Protein abundance in DMSO-treated human ChiPS4 induced pluripotent stem cells [1-253 of 4568]

Crude whole-cell extracts of the human induced pluripotent stem cell line ChiPS4 were separated by SDS-PAGE, cut into gel slices and analysed by label-free mass spectrometry. These cells received only the DMSO vehicle and serve as the untreated reference for a study of SUMO inhibition. They were grown on a basement-membrane matrix in defined medium containing FGF2 and noggin.

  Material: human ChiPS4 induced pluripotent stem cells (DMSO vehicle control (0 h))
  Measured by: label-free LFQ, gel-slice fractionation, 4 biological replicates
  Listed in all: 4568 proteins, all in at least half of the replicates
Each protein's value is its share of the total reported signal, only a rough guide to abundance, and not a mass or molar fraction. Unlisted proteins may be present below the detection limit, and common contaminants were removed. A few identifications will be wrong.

ACTB (Actin, cytoplasmic 1) [P60709]: 3.5%; HSP90AB1 (Heat shock protein HSP 90-beta) [P08238]: 1.8%; GAPDH (Glyceraldehyde-3-phosphate dehydrogenase) [P04406]: 1.6%; TUBA1B (Tubulin alpha-1B chain) [P68363]: 1.6%; ENO1 (Alpha-enolase) [P06733]: 1.4%; TUBB4B (Tubulin beta-4B chain) [P68371]: 1.4%; H2AC18/H2AC20 (Histone H2A type 2-A) [Q6FI13]: 1.3%; EEF1A1/EEF1A1P5 (Elongation factor 1-alpha 1) [P68104]: 1.2%; H4C1 (Histone H4) [P62805]: 0.94%; HSPA8 (Heat shock cognate 71 kDa protein) [P11142]: 0.92%; HSPD1 (60 kDa heat shock protein, mitochondrial) [P10809]: 0.75%; PKM (Pyruvate kinase PKM) [P14618]: 0.7%; H3C15 (Histone H3.2) [Q71DI3]: 0.67%; TKT (Transketolase) [P29401]: 0.65%; LDHB (L-lactate dehydrogenase B chain) [P07195]: 0.63%; SERPINH1 (Serpin H1) [P50454]: 0.63%; FLNA (Filamin-A) [P21333]: 0.62%; H2BC14/H2BC15/H2BC9/… (Histone H2B type 1-M) [Q99879]: 0.62%; EEF2 (Elongation factor 2) [P13639]: 0.58%; MYH9 (Myosin-9) [P35579]: 0.57%; NCL (Nucleolin) [P19338]: 0.52%; NPM1 (Nucleophosmin) [P06748]: 0.5%.
ALDOA (Fructose-bisphosphate aldolase A) [P04075]: 0.48%; KRT18 (Keratin, type I cytoskeletal 18) [P05783]: 0.46%; TUBB (Tubulin beta chain) [P07437]: 0.46%; PDIA3 (Protein disulfide-isomerase A3) [P30101]: 0.44%; EIF4A1 (Eukaryotic initiation factor 4A-I) [P60842]: 0.44%; GSTP1 (Glutathione S-transferase P) [P09211]: 0.42%; RPSA (Small ribosomal subunit protein uS2) [P08865]: 0.42%; ATP5F1B (ATP synthase F(1) complex subunit beta, mitochondrial) [P06576]: 0.41%; SET/SETSIP (Protein SET) [Q01105]: 0.41%; HSPA5 (Endoplasmic reticulum chaperone BiP) [P11021]: 0.41%; LDHA (L-lactate dehydrogenase A chain) [P00338]: 0.41%; HSP90AA1 (Heat shock protein HSP 90-alpha) [P07900]: 0.4%; PRDX6 (Peroxiredoxin-6) [P30041]: 0.4%; ACTC1/ACTA2/ACTG2 (Actin, alpha cardiac muscle 1) [P68032]: 0.39%; ATP5F1A (ATP synthase F(1) complex subunit alpha, mitochondrial) [P25705]: 0.39%; VCL (Vinculin) [P18206]: 0.38%; FLNB (Filamin-B) [O75369]: 0.38%; CLTC (Clathrin heavy chain 1) [Q00610]: 0.38%; HNRNPA2B1 (Heterogeneous nuclear ribonucleoproteins A2/B1) [P22626]: 0.37%; PPIA (Peptidyl-prolyl cis-trans isomerase A) [P62937]: 0.37%; HSP90B1 (Endoplasmin) [P14625]: 0.37%; PRDX1 (Peroxiredoxin-1) [Q06830]: 0.36%.
HNRNPK (Heterogeneous nuclear ribonucleoprotein K) [P61978]: 0.36%; HNRNPA1/HNRNPA1L3/HNRNPA1L2 (Heterogeneous nuclear ribonucleoprotein A1) [P09651]: 0.35%; HNRNPC (Heterogeneous nuclear ribonucleoprotein C) [B4DY08]: 0.33%; KRT8 (Keratin, type II cytoskeletal 8) [P05787]: 0.33%; FASN (Fatty acid synthase) [P49327]: 0.32%; ANXA5 (Annexin A5) [P08758]: 0.31%; DYNC1H1 (Cytoplasmic dynein 1 heavy chain 1) [Q14204]: 0.31%; HNRNPU (Heterogeneous nuclear ribonucleoprotein U) [Q00839]: 0.31%; PRKDC (DNA-dependent protein kinase catalytic subunit) [P78527]: 0.3%; UGP2 (UTP--glucose-1-phosphate uridylyltransferase) [Q16851]: 0.3%; EEF1G (Elongation factor 1-gamma) [P26641]: 0.29%; CSE1L (Exportin-2) [P55060]: 0.28%; YWHAE (14-3-3 protein epsilon) [P62258]: 0.28%; RPS27A (Ubiquitin-ribosomal protein eS31 fusion protein) [P62979]: 0.28%; MDH2 (Malate dehydrogenase, mitochondrial) [P40926]: 0.28%; RPS7 (Small ribosomal subunit protein eS7) [P62081]: 0.28%; PFN1 (Profilin-1) [P07737]: 0.27%; PGAM1 (Phosphoglycerate mutase 1) [P18669]: 0.27%; GDI2 (Rab GDP dissociation inhibitor beta) [P50395]: 0.27%; EZR (Ezrin) [P15311]: 0.27%; RPL4 (Large ribosomal subunit protein uL4) [P36578]: 0.27%; PDIA6 (Protein disulfide-isomerase A6) [Q15084]: 0.27%.
MYH10 (Myosin-10) [P35580]: 0.26%; TPI1 (Triosephosphate isomerase) [P60174]: 0.26%; PGK1 (Phosphoglycerate kinase 1) [P00558]: 0.26%; PAICS (Bifunctional phosphoribosylaminoimidazole carboxylase/phosphoribosylaminoimidazole succinocarboxamide synthetase) [P22234]: 0.26%; VCP (Transitional endoplasmic reticulum ATPase) [P55072]: 0.25%; CALR (Calreticulin) [P27797]: 0.25%; RPL6 (Large ribosomal subunit protein eL6) [Q02878]: 0.25%; PHGDH (D-3-phosphoglycerate dehydrogenase) [O43175]: 0.24%; RPLP0 (Large ribosomal subunit protein uL10) [P05388]: 0.23%; LRPPRC (Leucine-rich PPR motif-containing protein, mitochondrial) [P42704]: 0.23%; PARP1 (Poly [ADP-ribose] polymerase 1) [P09874]: 0.23%; PTBP1 (Polypyrimidine tract-binding protein 1) [P26599]: 0.23%; IDH1 (Isocitrate dehydrogenase [NADP] cytoplasmic) [O75874]: 0.22%; CFL1 (Cofilin-1) [P23528]: 0.22%; XRCC5 (X-ray repair cross-complementing protein 5) [P13010]: 0.21%; RPS3A (Small ribosomal subunit protein eS1) [P61247]: 0.21%; NASP (Nuclear autoantigenic sperm protein) [P49321]: 0.21%; CCT2 (T-complex protein 1 subunit beta) [P78371]: 0.21%; YWHAZ (14-3-3 protein zeta/delta) [P63104]: 0.21%; XRCC6 (X-ray repair cross-complementing protein 6) [P12956]: 0.21%; SPTAN1 (Spectrin alpha chain, non-erythrocytic 1) [A0A0D9SF54]: 0.2%; RPS6 (Small ribosomal subunit protein eS6) [P62753]: 0.2%.
CCT4 (T-complex protein 1 subunit delta) [P50991]: 0.2%; CKB (Creatine kinase B-type) [P12277]: 0.2%; RAN (GTP-binding nuclear protein Ran) [P62826]: 0.2%; AHCY (Adenosylhomocysteinase) [P23526]: 0.2%; MATR3 (Matrin-3) [P43243]: 0.19%; FSCN1 (Fascin) [Q16658]: 0.19%; RPL7 (Large ribosomal subunit protein uL30) [P18124]: 0.19%; CCT3 (T-complex protein 1 subunit gamma) [P49368]: 0.19%; ACTN4 (Alpha-actinin-4) [O43707]: 0.19%; YBX1 (Y-box-binding protein 1) [P67809]: 0.19%; ANXA2/ANXA2P2 (Annexin A2) [P07355]: 0.19%; ATIC (Bifunctional purine biosynthesis protein ATIC) [P31939]: 0.19%; DDX39B (Spliceosome RNA helicase DDX39B) [Q13838]: 0.19%; GANAB (Neutral alpha-glucosidase AB) [Q14697]: 0.18%; UBA1 (Ubiquitin-like modifier-activating enzyme 1) [P22314]: 0.18%; IQGAP1 (Ras GTPase-activating-like protein IQGAP1) [P46940]: 0.18%; HNRNPA3 (Heterogeneous nuclear ribonucleoprotein A3) [P51991]: 0.18%; PHB2 (Prohibitin-2) [Q99623]: 0.18%; PGD (6-phosphogluconate dehydrogenase, decarboxylating) [P52209]: 0.18%; RPS13 (Small ribosomal subunit protein uS15) [P62277]: 0.17%; RACK1 (Small ribosomal subunit protein RACK1) [P63244]: 0.17%; HSPA4 (Heat shock 70 kDa protein 4) [P34932]: 0.17%.
DHX9 (ATP-dependent RNA helicase A) [Q08211]: 0.17%; SLC25A5 (ADP/ATP translocase 2) [P05141]: 0.17%; AARS1 (Alanine--tRNA ligase, cytoplasmic) [P49588]: 0.17%; HSPA9 (Stress-70 protein, mitochondrial) [P38646]: 0.17%; ILF2 (Interleukin enhancer-binding factor 2) [Q12905]: 0.17%; TUFM (Elongation factor Tu, mitochondrial) [P49411]: 0.16%; PSAT1 (Phosphoserine aminotransferase) [Q9Y617]: 0.16%; SPTBN1 (Spectrin beta chain, non-erythrocytic 1) [Q01082]: 0.16%; KPNB1 (Importin subunit beta-1) [Q14974]: 0.16%; CCT8 (T-complex protein 1 subunit theta) [P50990]: 0.16%; EIF3A (Eukaryotic translation initiation factor 3 subunit A) [Q14152]: 0.16%; SSB (Lupus La protein) [P05455]: 0.16%; RPS3 (Small ribosomal subunit protein uS3) [P23396]: 0.16%; RPL3 (Large ribosomal subunit protein uL3) [P39023]: 0.15%; PABPC1 (Polyadenylate-binding protein 1) [P11940]: 0.15%; H1-4 (Histone H1.4) [P10412]: 0.15%; TRIM28 (Transcription intermediary factor 1-beta) [Q13263]: 0.15%; PSMD11 (26S proteasome non-ATPase regulatory subunit 11) [O00231]: 0.15%; LMNB1 (Lamin-B1) [P20700]: 0.15%; RPS2 (Small ribosomal subunit protein uS5) [P15880]: 0.15%; RBMX (RNA-binding motif protein, X chromosome) [P38159]: 0.15%; RPS18 (Small ribosomal subunit protein uS13) [P62269]: 0.15%.
CCT6A (T-complex protein 1 subunit zeta) [P40227]: 0.15%; PHB1 (Prohibitin 1) [P35232]: 0.15%; GPI (Glucose-6-phosphate isomerase) [P06744]: 0.15%; HNRNPAB (Heterogeneous nuclear ribonucleoprotein A/B) [Q99729]: 0.14%; PDIA4 (Protein disulfide-isomerase A4) [P13667]: 0.14%; TOP2A (DNA topoisomerase 2-alpha) [P11388]: 0.14%; CAD (Multifunctional protein CAD) [P27708]: 0.14%; HNRNPL (Heterogeneous nuclear ribonucleoprotein L) [P14866]: 0.14%; SFPQ (Splicing factor, proline- and glutamine-rich) [P23246]: 0.14%; ANXA1 (Annexin A1) [P04083]: 0.14%; KPNA2 (Importin subunit alpha-1) [P52292]: 0.14%; TCP1 (T-complex protein 1 subunit alpha) [P17987]: 0.14%; RPS4X (Small ribosomal subunit protein eS4, X isoform) [P62701]: 0.14%; RPL7A (Large ribosomal subunit protein eL8) [P62424]: 0.13%; TUBB2B (Tubulin beta-2B chain) [Q9BVA1]: 0.13%; STIP1 (Stress-induced-phosphoprotein 1) [P31948]: 0.13%; IPO5 (Importin-5) [O00410]: 0.13%; FKBP4 (Peptidyl-prolyl cis-trans isomerase FKBP4) [Q02790]: 0.13%; HNRNPH1 (Heterogeneous nuclear ribonucleoprotein H) [P31943]: 0.13%; HNRNPD (Heterogeneous nuclear ribonucleoprotein D0) [Q14103]: 0.13%; PCBP2 (Poly(rC)-binding protein 2) [Q15366]: 0.13%; DDX21 (Nucleolar RNA helicase 2) [Q9NR30]: 0.13%.
GCN1 (Stalled ribosome sensor GCN1) [Q92616]: 0.13%; RPS16 (Small ribosomal subunit protein uS9) [P62249]: 0.13%; DDX5 (Probable ATP-dependent RNA helicase DDX5) [P17844]: 0.13%; GARS1 (Glycine--tRNA ligase) [P41250]: 0.12%; EPRS1 (Bifunctional glutamate/proline--tRNA ligase) [P07814]: 0.12%; P4HB (Protein disulfide-isomerase) [P07237]: 0.12%; SNRNP200 (U5 small nuclear ribonucleoprotein 200 kDa helicase) [O75643]: 0.12%; SLC3A2 (Amino acid transporter heavy chain SLC3A2) [P08195]: 0.12%; MTHFD1 (C-1-tetrahydrofolate synthase, cytoplasmic) [P11586]: 0.12%; IGF2BP1 (Insulin-like growth factor 2 mRNA-binding protein 1) [Q9NZI8]: 0.12%; SND1 (Staphylococcal nuclease domain-containing protein 1) [Q7KZF4]: 0.12%; PDLIM1 (PDZ and LIM domain protein 1) [O00151]: 0.12%; ILF3 (Interleukin enhancer-binding factor 3) [Q12906]: 0.12%; HNRNPM (Heterogeneous nuclear ribonucleoprotein M) [P52272]: 0.12%; HYOU1 (Hypoxia up-regulated protein 1) [Q9Y4L1]: 0.12%; DPYSL3 (Dihydropyrimidinase-related protein 3) [Q14195]: 0.12%; CCT7 (T-complex protein 1 subunit eta) [Q99832]: 0.12%; L1TD1 (LINE-1 type transposase domain-containing protein 1) [Q5T7N2]: 0.11%; RPS10 (Small ribosomal subunit protein eS10) [P46783]: 0.11%; SERPINB9 (Serpin B9) [P50453]: 0.11%; MCM7 (DNA replication licensing factor MCM7) [P33993]: 0.11%; EEF1D (Elongation factor 1-delta) [P29692]: 0.11%.
EIF5A/EIF5AL1 (Eukaryotic translation initiation factor 5A-1) [P63241]: 0.11%; RPS9 (Small ribosomal subunit protein uS4) [P46781]: 0.11%; PRPF8 (Pre-mRNA-processing-splicing factor 8) [Q6P2Q9]: 0.11%; NONO (Non-POU domain-containing octamer-binding protein) [Q15233]: 0.11%; H1-5 (Histone H1.5) [P16401]: 0.11%; SF3B1 (Splicing factor 3B subunit 1) [O75533]: 0.11%; RPS8 (Small ribosomal subunit protein eS8) [P62241]: 0.11%; EIF4G1 (Eukaryotic translation initiation factor 4 gamma 1) [E7EUU4]: 0.11%; NAP1L1 (Nucleosome assembly protein 1-like 1) [P55209]: 0.11%; TALDO1 (Transaldolase) [P37837]: 0.11%; OAT (Ornithine aminotransferase, mitochondrial) [P04181]: 0.11%; CANX (Calnexin) [P27824]: 0.1%; APOE (Apolipoprotein E) [P02649]: 0.1%; PPP2R1A (Serine/threonine-protein phosphatase 2A 65 kDa regulatory subunit A alpha isoform) [P30153]: 0.1%; PCBP1 (Poly(rC)-binding protein 1) [Q15365]: 0.1%; CAND1 (Cullin-associated NEDD8-dissociated protein 1) [Q86VP6]: 0.1%; TLN1 (Talin-1) [Q9Y490]: 0.1%; SYNCRIP (Heterogeneous nuclear ribonucleoprotein Q) [O60506]: 0.1%; RPL13 (Large ribosomal subunit protein eL13) [P26373]: 0.1%; ANXA6 (Annexin A6) [P08133]: 0.1%; RPL9 (Large ribosomal subunit protein uL6) [P32969]: 0.1%; GOT2 (Aspartate aminotransferase, mitochondrial) [P00505]: 0.099%.
LARS1 (Leucine--tRNA ligase, cytoplasmic) [Q9P2J5]: 0.099%; RPL5 (Large ribosomal subunit protein uL18) [P46777]: 0.098%; PLEC (Plectin) [Q15149]: 0.098%; MAP4 (Microtubule-associated protein) [E7EVA0]: 0.097%; TPM4 (Tropomyosin alpha-4 chain) [P67936]: 0.097%; RPL13A (Large ribosomal subunit protein uL13) [P40429]: 0.096%; PODXL (Podocalyxin) [O00592]: 0.095%; SHMT2 (Serine hydroxymethyltransferase, mitochondrial) [P34897]: 0.095%; MCM3 (DNA replication licensing factor MCM3) [P25205]: 0.094%; PSMC4 (26S proteasome regulatory subunit 6B) [P43686]: 0.094%; VDAC1 (Non-selective voltage-gated ion channel VDAC1) [P21796]: 0.094%; AASS (Alpha-aminoadipic semialdehyde synthase, mitochondrial) [Q9UDR5]: 0.093%; ACTN1 (Alpha-actinin-1) [P12814]: 0.093%; RPL27 (Large ribosomal subunit protein eL27) [P61353]: 0.092%; DPYSL2 (Dihydropyrimidinase-related protein 2) [Q16555]: 0.091%; VARS1 (Valine--tRNA ligase) [P26640]: 0.09%; PA2G4 (Proliferation-associated protein 2G4) [Q9UQ80]: 0.09%; PRDX2 (Peroxiredoxin-2) [P32119]: 0.089%; PPIB (Peptidyl-prolyl cis-trans isomerase B) [P23284]: 0.088%; MDN1 (Midasin) [Q9NU22]: 0.088%; NES (Nestin) [P48681]: 0.087%; HNRNPF (Heterogeneous nuclear ribonucleoprotein F) [P52597]: 0.087%.
RPN1 (Dolichyl-diphosphooligosaccharide--protein glycosyltransferase subunit 1) [P04843]: 0.086%; UBR4 (E3 ubiquitin-protein ligase UBR4) [Q5T4S7]: 0.086%; HSPA1B/HSPA1A (Heat shock 70 kDa protein 1B) [P0DMV9]: 0.086%; RUVBL1 (RuvB-like 1) [Q9Y265]: 0.085%; RPS12 (Small ribosomal subunit protein eS12) [P25398]: 0.085%; RPLP2 (Large ribosomal subunit protein P2) [P05387]: 0.084%; GART (Trifunctional purine biosynthetic protein adenosine-3) [P22102]: 0.083%; XPO1 (Exportin-1) [O14980]: 0.083%; SRSF3 (Serine/arginine-rich splicing factor 3) [P84103]: 0.082%; IMPDH2 (Inosine-5'-monophosphate dehydrogenase 2) [P12268]: 0.082%; ECPAS (Proteasome adapter and scaffold protein ECM29) [Q5VYK3]: 0.082%; DNMT3B (DNA (cytosine-5)-methyltransferase 3B) [Q9UBC3]: 0.082%; MDH1 (Malate dehydrogenase, cytoplasmic) [P40925]: 0.081%; PEBP1 (Phosphatidylethanolamine-binding protein 1) [P30086]: 0.081%; TPR (Nucleoprotein TPR) [P12270]: 0.081%; PSMC5 (26S proteasome regulatory subunit 8) [P62195]: 0.081%; RCC2 (Protein RCC2) [Q9P258]: 0.08%; RPS14 (Small ribosomal subunit protein uS11) [P62263]: 0.08%; NACA (Nascent polypeptide-associated complex subunit alpha) [Q13765]: 0.08%; IARS1 (Isoleucine--tRNA ligase, cytoplasmic) [P41252]: 0.08%; PARK7 (Parkinson disease protein 7) [Q99497]: 0.08%; HK1 (Hexokinase-1) [P19367]: 0.079%.
MACF1 (Microtubule actin crosslinking factor 1) [H3BPE1]: 0.078%; HMGB1 (High mobility group protein B1) [P09429]: 0.076%; NUDC (Nuclear migration protein nudC) [Q9Y266]: 0.076%; SERBP1 (SERPINE1 mRNA-binding protein 1) [Q8NC51]: 0.076%; ACLY (ATP-citrate synthase) [P53396]: 0.075%; RPS19 (Small ribosomal subunit protein eS19) [P39019]: 0.075%; RUVBL2 (RuvB-like 2) [Q9Y230]: 0.075%; CAP1 (Adenylyl cyclase-associated protein 1) [Q01518]: 0.075%; ST13/ST13P5/ST13P4 (Hsc70-interacting protein) [P50502]: 0.075%; H2AZ2/H2AZ1 (Histone H2A.V) [Q71UI9]: 0.075%; CACYBP (Calcyclin-binding protein) [Q9HB71]: 0.074%.

Cytoskeletal proteins, glycolytic enzymes, chaperones, translation factors and core histones rank highest, as expected for proliferating cultured cells. The simple epithelial keratins 8 and 18 are prominent, which fits the epithelial-like character of human pluripotent stem cells.